Candida albicans GDB1 – Glycogen debranching enzyme [Q59MN2]

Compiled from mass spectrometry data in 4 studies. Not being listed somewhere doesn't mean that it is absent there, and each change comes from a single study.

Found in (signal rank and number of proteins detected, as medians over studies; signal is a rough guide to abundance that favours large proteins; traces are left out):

- cultured cells — #900 of 3600 (3 studies, 420 to 1500)
- bone marrow-derived macrophages (Mus musculus with Candida albicans) — #3500 of 9300 (1 study)

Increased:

- Candida albicans cells; gid4 deletion vs wild type, before copper stress: 1.5× (n=3)